# MTRES1 Mitochondrial transcription rescue factor 1, Bos taurus

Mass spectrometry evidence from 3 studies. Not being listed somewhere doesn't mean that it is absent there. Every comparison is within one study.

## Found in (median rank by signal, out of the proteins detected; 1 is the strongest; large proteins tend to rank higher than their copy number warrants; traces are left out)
* blastocyst | no. 1300 of 2300 (1 study)
* sperm | no. 1600 of 2500 (1 study)
* kidney | no. 3500 of 5200 (1 study)